## CHLRE_08g358552v5 Uncharacterized protein in Chlamydomonas reinhardtii

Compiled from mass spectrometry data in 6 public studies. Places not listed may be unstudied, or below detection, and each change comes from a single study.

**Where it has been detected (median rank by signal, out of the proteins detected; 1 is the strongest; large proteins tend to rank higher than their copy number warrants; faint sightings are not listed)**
- cultured cells; #2300 of 5300 (5 studies, 1800 to 3600)

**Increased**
- very low CO2 (24 h) vs high CO2, in wild type — Chlamydomonas reinhardtii CC-4349 cells grown photoautotrophically — 2.1-fold (n=6)

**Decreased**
- high light for 24 h vs normal light — Chlamydomonas reinhardtii cells grown photoautotrophically in TP medium (strains CC-124, CC-125 and CC-4375 IFT46::YFP) — 2-fold (n=12)